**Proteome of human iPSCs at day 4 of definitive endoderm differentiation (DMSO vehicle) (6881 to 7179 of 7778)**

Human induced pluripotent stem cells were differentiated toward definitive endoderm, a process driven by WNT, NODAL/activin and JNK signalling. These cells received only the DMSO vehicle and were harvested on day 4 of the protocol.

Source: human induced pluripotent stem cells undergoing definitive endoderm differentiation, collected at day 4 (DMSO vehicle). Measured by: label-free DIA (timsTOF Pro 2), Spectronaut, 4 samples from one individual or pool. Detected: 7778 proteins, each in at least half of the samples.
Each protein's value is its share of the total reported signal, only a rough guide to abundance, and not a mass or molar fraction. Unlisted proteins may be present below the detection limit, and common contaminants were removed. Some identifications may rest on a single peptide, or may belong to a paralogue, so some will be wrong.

rank	gene	protein_name	abundance (ppm)	seen_in
6881	TUSC1	Tumor suppressor candidate gene 1 protein	12	3/4
6882	LIMK2	LIM domain kinase 2	12	4/4
6883	TIMM9	Mitochondrial import inner membrane translocase subunit Tim9	12	3/4
6884	RCBTB1	RCC1 and BTB domain-containing protein 1	12	4/4
6885	ARL5B	ADP-ribosylation factor-like protein 5B	12	4/4
6886	COMMD10	COMM domain-containing protein 10	12	4/4
6887	WDR62	WD repeat-containing protein 62	12	4/4
6888	IFT80	Intraflagellar transport protein 80 homolog	12	4/4
6889	DDX11	ATP-dependent DNA helicase DDX11	12	4/4
6890	DENND4C	DENN domain-containing protein 4C	12	4/4
6891	ARL14EP	ARL14 effector protein	12	4/4
6892	CDR2	Cerebellar degeneration-related protein 2	12	4/4
6893	ALAS1	5-aminolevulinate synthase, non-specific, mitochondrial	12	4/4
6894	PTRH1	Peptidyl-tRNA hydrolase	12	4/4
6895	NEDD4	E3 ubiquitin-protein ligase NEDD4	12	4/4
6896	FAM193A	Protein FAM193A	12	4/4
6897	TGIF2	Homeobox protein TGIF2	12	4/4
6898	MT-ND4	NADH-ubiquinone oxidoreductase chain 4	12	4/4
6899	PRXL2B	Prostamide/prostaglandin F synthase	12	4/4
6900	STARD9	StAR-related lipid transfer protein 9	12	2/4
6901	SP9	Transcription factor Sp9	12	3/4
6902	TWSG1	Twisted gastrulation protein homolog 1	12	4/4
6903	ZNF770	Zinc finger protein 770	12	4/4
6904	FBXO42	F-box only protein 42	12	4/4
6905	PGPEP1	Pyroglutamyl-peptidase 1	11	3/4
6906	PGS1	CDP-diacylglycerol--glycerol-3-phosphate 3-phosphatidyltransferase, mitochondrial	11	4/4
6907	TRIM46	Tripartite motif-containing protein 46	11	4/4
6908	KCTD6	BTB/POZ domain-containing protein KCTD6	11	4/4
6909	RAD54B	DNA repair and recombination protein RAD54B	11	4/4
6910	PMAIP1	Phorbol-12-myristate-13-acetate-induced protein 1	11	4/4
6911	MCUR1	Mitochondrial calcium uniporter regulator 1	11	4/4
6912	SLC6A8	Sodium- and chloride-dependent creatine transporter 1	11	4/4
6913	PLIN2	Perilipin-2	11	4/4
6914	AGMAT	Guanidino acid hydrolase, mitochondrial	11	4/4
6915	ITGA1	Integrin alpha-1	11	2/4
6916	BNIP2	BCL2/adenovirus E1B 19 kDa protein-interacting protein 2	11	4/4
6917	SEMA4D	Semaphorin-4D	11	4/4
6918	ATG4C	Cysteine protease ATG4C	11	4/4
6919	AXL	Tyrosine-protein kinase receptor UFO	11	4/4
6920	LHFPL2	LHFPL tetraspan subfamily member 2 protein	11	4/4
6921	PPP1R11	E3 ubiquitin-protein ligase PPP1R11	11	4/4
6922	SPRY4	Protein sprouty homolog 4	11	4/4
6923	TRAFD1	TRAF-type zinc finger domain-containing protein 1	11	4/4
6924	MTIF3	Translation initiation factor IF-3, mitochondrial	11	4/4
6925	MICALL1	MICAL-like protein 1	11	4/4
6926	C8orf88	Uncharacterized protein C8orf88	11	4/4
6927	PBX3	Pre-B-cell leukemia transcription factor 3	11	4/4
6928	ADM	Pro-adrenomedullin	11	4/4
6929	LGALS3	Galectin-3	11	4/4
6930	ATF7	Cyclic AMP-dependent transcription factor ATF-7	11	4/4
6931	USP25	Ubiquitin carboxyl-terminal hydrolase 25	11	4/4
6932	TSPYL5	Testis-specific Y-encoded-like protein 5	11	4/4
6933	PICK1	PRKCA-binding protein	11	4/4
6934	PEX26	Peroxisome assembly protein 26	11	4/4
6935	ANKRD52	Serine/threonine-protein phosphatase 6 regulatory ankyrin repeat subunit C	11	4/4
6936	FEZ1	Fasciculation and elongation protein zeta-1	11	4/4
6937	ATRIP	ATR-interacting protein	11	4/4
6938	ASTE1	Single-strand DNA endonuclease ASTE1	11	4/4
6939	STRA6	Receptor for retinol uptake STRA6	11	4/4
6940	CCDC77	Coiled-coil domain-containing protein 77	11	4/4
6941	SAMHD1	Deoxynucleoside triphosphate triphosphohydrolase SAMHD1	11	4/4
6942	LETMD1	LETM1 domain-containing protein 1	11	4/4
6943	SEPHS2	Selenide, water dikinase 2	11	4/4
6944	DYNLT3	Dynein light chain Tctex-type 3	11	4/4
6945	IRS1	Insulin receptor substrate 1	11	3/4
6946	DCLK1	Serine/threonine-protein kinase DCLK1	11	4/4
6947	CPTP	Ceramide-1-phosphate transfer protein	11	4/4
6948	UAP1L1	UDP-N-acetylhexosamine pyrophosphorylase-like protein 1	11	4/4
6949	ZNFX1	NFX1-type zinc finger-containing protein 1	11	4/4
6950	KCTD10	BTB/POZ domain-containing adapter for CUL3-mediated RhoA degradation protein 3	11	4/4
6951	ALDH1L2	Mitochondrial 10-formyltetrahydrofolate dehydrogenase	11	3/4
6952	ZNF195	Zinc finger protein 195	11	4/4
6953	GGT7	Glutathione hydrolase 7	11	4/4
6954	TENT5B	Terminal nucleotidyltransferase 5B	11	4/4
6955	POLR3H	DNA-directed RNA polymerase III subunit RPC8	11	4/4
6956	TIPIN	TIMELESS-interacting protein	11	4/4
6957	LARP1B	La-related protein 1B	11	4/4
6958	FYN	Tyrosine-protein kinase Fyn	11	4/4
6959	ATP11C	Phospholipid-transporting ATPase IG	11	4/4
6960	ELP6	Elongator complex protein 6	11	4/4
6961	ACBD5	Acyl-CoA-binding domain-containing protein 5	11	4/4
6962	LTBP2	Latent-transforming growth factor beta-binding protein 2	11	3/4
6963	CYGB	Cytoglobin	11	4/4
6964	DHX40	Probable ATP-dependent RNA helicase DHX40	11	4/4
6965	CENPQ	Centromere protein Q	11	4/4
6966	CSNK1G1	Casein kinase I isoform gamma-1	11	4/4
6967	NPHP3	Nephrocystin-3	11	4/4
6968	PITPNM2	Membrane-associated phosphatidylinositol transfer protein 2	11	3/4
6969	ARFGEF3	Brefeldin A-inhibited guanine nucleotide-exchange protein 3	11	4/4
6970	PABIR1	PPP2R1A-PPP2R2A-interacting phosphatase regulator 1	11	4/4
6971	TRAF4	TNF receptor-associated factor 4	11	4/4
6972	CIAO2B	Cytosolic iron-sulfur assembly component 2B	11	4/4
6973	FOXN3	Forkhead box protein N3	11	4/4
6974	RPP40	Ribonuclease P protein subunit p40	11	4/4
6975	RTN4IP1	NAD(P)H oxidoreductase RTN4IP1, mitochondrial	11	4/4
6976	ZNF845	Zinc finger protein 845	11	4/4
6977	SCYL3	Protein-associating with the carboxyl-terminal domain of ezrin	11	4/4
6978	CADPS2	Calcium-dependent secretion activator 2	11	3/4
6979	PPP2R5B	Serine/threonine-protein phosphatase 2A 56 kDa regulatory subunit beta isoform	11	3/4
6980	MFAP2	Microfibrillar-associated protein 2	11	3/4
6981	C9orf72	Guanine nucleotide exchange factor C9orf72	11	4/4
6982	COG8	Conserved oligomeric Golgi complex subunit 8	11	4/4
6983	SOX11	Transcription factor SOX-11	11	4/4
6984	CA8	Carbonic anhydrase-related protein	11	2/4
6985	RNF170	E3 ubiquitin-protein ligase RNF170	11	4/4
6986	ITGA4	Integrin alpha-4	11	4/4
6987	SREBF2	Sterol regulatory element-binding protein 2	11	4/4
6988	SLFN13	Schlafen family member 13	11	4/4
6989	BOLA3	BolA-like protein 3	11	4/4
6990	TAF1B	TATA box-binding protein-associated factor RNA polymerase I subunit B	11	4/4
6991	DROSHA	Ribonuclease 3	11	4/4
6992	GREM1	Gremlin-1	11	4/4
6993	SP2	Transcription factor Sp2	11	4/4
6994	ALG10/ALG10B	Dol-P-Glc:Glc(2)Man(9)GlcNAc(2)-PP-Dol alpha-1,2-glucosyltransferase	11	4/4
6995	APLF	Aprataxin and PNK-like factor	11	4/4
6996	CTTNBP2	Cortactin-binding protein 2	11	4/4
6997	SLC18B1	MFS-type transporter SLC18B1	11	4/4
6998	DIS3L	DIS3-like exonuclease 1	11	4/4
6999	SLC25A44	Solute carrier family 25 member 44	11	4/4
7000	RILPL1	RILP-like protein 1	11	4/4
7001	RNF169	E3 ubiquitin-protein ligase RNF169	11	4/4
7002	PLP1	Myelin proteolipid protein	11	3/4
7003	EHBP1	EH domain-binding protein 1	11	4/4
7004	CCDC28B	Coiled-coil domain-containing protein 28B	11	4/4
7005	CDC26	Anaphase-promoting complex subunit CDC26	11	3/4
7006	NOL12	Nucleolar protein 12	11	4/4
7007	OSBP2	Oxysterol-binding protein 2	11	4/4
7008	BTBD9	BTB/POZ domain-containing protein 9	11	3/4
7009	CLDND1	Claudin domain-containing protein 1	11	4/4
7010	GPC6	Glypican-6	11	4/4
7011	SLC25A20	Mitochondrial carnitine/acylcarnitine carrier protein	11	4/4
7012	TAF1A	TATA box-binding protein-associated factor RNA polymerase I subunit A	11	4/4
7013	GYG2	Glycogenin-2	11	4/4
7014	XPR1	Solute carrier family 53 member 1	11	4/4
7015	N4BP2	NEDD4-binding protein 2	11	4/4
7016	UBE2J1	Ubiquitin-conjugating enzyme E2 J1	11	4/4
7017	PROM1	Prominin-1	11	4/4
7018	CEP41	Centrosomal protein of 41 kDa	11	4/4
7019	MIB1	E3 ubiquitin-protein ligase MIB1	11	4/4
7020	AKTIP	AKT-interacting protein	11	4/4
7021	TMEM35B	Transmembrane protein 35B	11	4/4
7022	TPRN	Taperin	11	4/4
7023	MINK1	Misshapen-like kinase 1	11	4/4
7024	RNF13	E3 ubiquitin-protein ligase RNF13	11	3/4
7025	CAMKK1	Calcium/calmodulin-dependent protein kinase kinase 1	11	4/4
7026	USP36	Ubiquitin carboxyl-terminal hydrolase 36	11	4/4
7027	AEBP2	Zinc finger protein AEBP2	11	4/4
7028	SELENOS	Selenoprotein S	11	4/4
7029	RPP21	Ribonuclease P protein subunit p21	11	2/4
7030	CDK14	Cyclin-dependent kinase 14	10	3/4
7031	RAB38	Ras-related protein Rab-38	10	4/4
7032	SDC2	Syndecan-2	10	4/4
7033	PKN3	Serine/threonine-protein kinase N3	10	4/4
7034	TRAPPC10	Trafficking protein particle complex subunit 10	10	4/4
7035	CORO2B	Coronin-2B	10	4/4
7036	BRWD1	Bromodomain and WD repeat-containing protein 1	10	4/4
7037	KIAA1586	E3 SUMO-protein ligase KIAA1586	10	4/4
7038	ULK3	Serine/threonine-protein kinase ULK3	10	4/4
7039	GPBP1L1	Vasculin-like protein 1	10	4/4
7040	ARRB2	Beta-arrestin-2	10	4/4
7041	SLC29A3	Equilibrative nucleoside transporter 3	10	4/4
7042	DNAAF10	Dynein axonemal assembly factor 10	10	4/4
7043	STK11	Serine/threonine-protein kinase STK11	10	4/4
7044	STK33	Serine/threonine-protein kinase 33	10	4/4
7045	ABCC10	ATP-binding cassette sub-family C member 10	10	4/4
7046	DNAH7	Dynein axonemal heavy chain 7	10	3/4
7047	EMB	Embigin	10	4/4
7048	TPPP3	Tubulin polymerization-promoting protein family member 3	10	4/4
7049	NDEL1	Nuclear distribution protein nudE-like 1	10	4/4
7050	CLNS1A	Methylosome subunit pICln	10	4/4
7051	KIF5A	Kinesin heavy chain isoform 5A	10	4/4
7052	ITPRIP	Inositol 1,4,5-trisphosphate receptor-interacting protein	10	4/4
7053	RIC1	Guanine nucleotide exchange factor subunit RIC1	10	4/4
7054	BLTP3A	Bridge-like lipid transfer protein family member 3A	10	4/4
7055	HINT3	Adenosine 5'-monophosphoramidase HINT3	10	4/4
7056	GCAT	2-amino-3-ketobutyrate coenzyme A ligase, mitochondrial	10	4/4
7057	POMGNT2	Protein O-linked-mannose beta-1,4-N-acetylglucosaminyltransferase 2	10	4/4
7058	ZNF574	Zinc finger protein 574	10	4/4
7059	HMGA2	High mobility group protein HMGI-C	10	4/4
7060	VPS13B	Intermembrane lipid transfer protein VPS13B	10	4/4
7061	RTN2	Reticulon-2	10	4/4
7062	FHL3	Four and a half LIM domains protein 3	10	4/4
7063	KALRN	Kalirin	10	4/4
7064	BACH1	Transcription regulator protein BACH1	10	4/4
7065	ITFG2	KICSTOR complex protein ITFG2	10	4/4
7066	THEM4	Acyl-coenzyme A thioesterase THEM4	10	4/4
7067	PACS2	Phosphofurin acidic cluster sorting protein 2	10	4/4
7068	POLL	DNA polymerase lambda	10	4/4
7069	HAUS2	HAUS augmin-like complex subunit 2	10	4/4
7070	GORAB	RAB6-interacting golgin	10	4/4
7071	ADAT3	Probable inactive tRNA-specific adenosine deaminase-like protein 3	10	4/4
7072	ARHGEF12	Rho guanine nucleotide exchange factor 12	10	4/4
7073	MKNK1	MAP kinase-interacting serine/threonine-protein kinase 1	10	4/4
7074	IFT88	Intraflagellar transport protein 88 homolog	10	4/4
7075	LRRC28	Leucine-rich repeat-containing protein 28	10	4/4
7076	SMAD3	Mothers against decapentaplegic homolog 3	10	4/4
7077	CXXC1	CXXC-type zinc finger protein 1	10	4/4
7078	RHOF	Rho-related GTP-binding protein RhoF	10	4/4
7079	LTO1	Protein LTO1 homolog	10	4/4
7080	FER	Tyrosine-protein kinase Fer	10	4/4
7081	TMEM87B	Transmembrane protein 87B	10	4/4
7082	EPN3	Epsin-3	10	4/4
7083	GRB7	Growth factor receptor-bound protein 7	10	4/4
7084	RCBTB2	RCC1 and BTB domain-containing protein 2	10	4/4
7085	ITPKB	Inositol-trisphosphate 3-kinase B	10	4/4
7086	ATE1	Arginyl-tRNA--protein transferase 1	10	4/4
7087	SUCO	SUN domain-containing ossification factor	10	4/4
7088	HYI	Putative hydroxypyruvate isomerase	10	4/4
7089	DHX34	Probable ATP-dependent RNA helicase DHX34	10	4/4
7090	DCP1B	mRNA-decapping enzyme 1B	10	4/4
7091	MBD4	Methyl-CpG-binding domain protein 4	10	4/4
7092	CABIN1	Calcineurin-binding protein cabin-1	10	4/4
7093	ARHGAP18	Rho GTPase-activating protein 18	10	4/4
7094	FEM1B	Protein fem-1 homolog B	10	4/4
7095	LRRC1	Leucine-rich repeat-containing protein 1	10	4/4
7096	CAPN5	Calpain-5	10	4/4
7097	ZFHX2	Zinc finger homeobox protein 2	10	3/4
7098	GMEB1	Glucocorticoid modulatory element-binding protein 1	10	4/4
7099	MBLAC2	Acyl-coenzyme A thioesterase MBLAC2	10	4/4
7100	HOOK2	Protein Hook homolog 2	10	4/4
7101	ATF2	Cyclic AMP-dependent transcription factor ATF-2	10	4/4
7102	IRS2	Insulin receptor substrate 2	10	4/4
7103	SNX14	Sorting nexin-14	10	4/4
7104	ANTXR2	Anthrax toxin receptor 2	10	4/4
7105	KYAT1	Kynurenine--oxoglutarate transaminase 1	10	4/4
7106	GRIA1	Glutamate receptor 1	9.9	4/4
7107	RIPOR1	Rho family-interacting cell polarization regulator 1	9.9	4/4
7108	SESN2	Sestrin-2	9.9	4/4
7109	SIK2	Serine/threonine-protein kinase SIK2	9.9	4/4
7110	PYCARD	Apoptosis-associated speck-like protein containing a CARD	9.9	4/4
7111	ARHGAP11A	Rho GTPase-activating protein 11A	9.9	4/4
7112	SAPCD2	Suppressor APC domain-containing protein 2	9.9	4/4
7113	NRDE2	Nuclear exosome regulator NRDE2	9.9	4/4
7114	BPGM	Bisphosphoglycerate mutase	9.9	4/4
7115	HROB	Homologous recombination OB-fold protein	9.9	4/4
7116	PLEKHA7	Pleckstrin homology domain-containing family A member 7	9.9	4/4
7117	NOMO1	BOS complex subunit NOMO1	9.9	4/4
7118	ARL6	ADP-ribosylation factor-like protein 6	9.9	4/4
7119	RASAL2	Ras GTPase-activating protein nGAP	9.8	4/4
7120	KXD1	KxDL motif-containing protein 1	9.8	4/4
7121	SSH1	Protein phosphatase Slingshot homolog 1	9.8	4/4
7122	RPP14	Ribonuclease P protein subunit p14	9.8	4/4
7123	SLC7A11	Cystine/glutamate transporter	9.8	3/4
7124	BORCS7	BLOC-1-related complex subunit 7	9.8	4/4
7125	FABP3	Fatty acid-binding protein, heart	9.8	4/4
7126	HMGN4	High mobility group nucleosome-binding domain-containing protein 4	9.8	4/4
7127	MSRA	Mitochondrial peptide methionine sulfoxide reductase	9.8	4/4
7128	GALNT3	Polypeptide N-acetylgalactosaminyltransferase 3	9.8	2/4
7129	ASB6	Ankyrin repeat and SOCS box protein 6	9.8	4/4
7130	DDX25	ATP-dependent RNA helicase DDX25	9.8	4/4
7131	CHD6	Chromodomain-helicase-DNA-binding protein 6	9.8	4/4
7132	ZNF521	Zinc finger protein 521	9.8	4/4
7133	POMP	Proteasome maturation protein	9.8	4/4
7134	LGR4	Leucine-rich repeat-containing G-protein coupled receptor 4	9.8	4/4
7135	HAUS3	HAUS augmin-like complex subunit 3	9.7	4/4
7136	MSL2	E3 ubiquitin-protein ligase MSL2	9.7	4/4
7137	GRPEL2	GrpE protein homolog 2, mitochondrial	9.7	4/4
7138	NDUFA1	NADH dehydrogenase [ubiquinone] 1 alpha subcomplex subunit 1	9.7	4/4
7139	UGT8	2-hydroxyacylsphingosine 1-beta-galactosyltransferase	9.7	4/4
7140	AFAP1L2	Actin filament-associated protein 1-like 2	9.7	3/4
7141	RAP2A	Ras-related protein Rap-2a	9.7	4/4
7142	ATP11B	Phospholipid-transporting ATPase IF	9.7	4/4
7143	LRP8	Low-density lipoprotein receptor-related protein 8	9.7	3/4
7144	GGACT	Gamma-glutamylaminecyclotransferase	9.7	4/4
7145	CXCR4	C-X-C chemokine receptor type 4	9.7	4/4
7146	CNOT8	CCR4-NOT transcription complex subunit 8	9.6	4/4
7147	COX17	Cytochrome c oxidase copper chaperone	9.6	4/4
7148	ARRDC3	Arrestin domain-containing protein 3	9.6	3/4
7149	GNPDA2	Glucosamine-6-phosphate deaminase 2	9.6	3/4
7150	ZNF696	Zinc finger protein 696	9.6	4/4
7151	ACP3	Prostatic acid phosphatase	9.6	4/4
7152	GJC1	Gap junction gamma-1 protein	9.6	4/4
7153	MOCS1	Molybdenum cofactor biosynthesis protein 1	9.6	4/4
7154	MSX2	Homeobox protein MSX-2	9.6	3/4
7155	RNF141	RING finger protein 141	9.6	4/4
7156	EIF2AK3	Eukaryotic translation initiation factor 2-alpha kinase 3	9.5	4/4
7157	KIAA0319L	Dyslexia-associated protein KIAA0319-like protein	9.5	4/4
7158	PANK3	Pantothenate kinase 3	9.5	4/4
7159	PLSCR3	Phospholipid scramblase 3	9.5	4/4
7160	MLLT10	Protein AF-10	9.5	4/4
7161	UGCG	Ceramide glucosyltransferase	9.5	2/4
7162	RIPOR2	Rho family-interacting cell polarization regulator 2	9.5	3/4
7163	ZNF639	Zinc finger protein 639	9.5	3/4
7164	SCNM1	Sodium channel modifier 1	9.5	4/4
7165	SMCR8	Guanine nucleotide exchange protein SMCR8	9.5	4/4
7166	SYNJ1	Synaptojanin-1	9.5	4/4
7167	TIMP1	Metalloproteinase inhibitor 1	9.5	3/4
7168	DOP1B	Protein DOP1B	9.5	4/4
7169	CDCA3	Cell division cycle-associated protein 3	9.4	4/4
7170	APBA3	Amyloid-beta A4 precursor protein-binding family A member 3	9.4	4/4
7171	IGFBP4	Insulin-like growth factor-binding protein 4	9.4	4/4
7172	TENT4B	Terminal nucleotidyltransferase 4B	9.4	4/4
7173	SMARCA2	SWI/SNF-related matrix-associated actin-dependent regulator of chromatin subfamily A member 2	9.4	4/4
7174	CENPU	Centromere protein U	9.4	4/4
7175	NBEAL2	Neurobeachin-like protein 2	9.4	4/4
7176	DENND4B	DENN domain-containing protein 4B	9.4	4/4
7177	APOOL	MICOS complex subunit MIC27	9.4	4/4
7178	PIGL	N-acetylglucosaminyl-phosphatidylinositol de-N-acetylase	9.4	4/4
7179	TMEM181	Transmembrane protein 181	9.4	4/4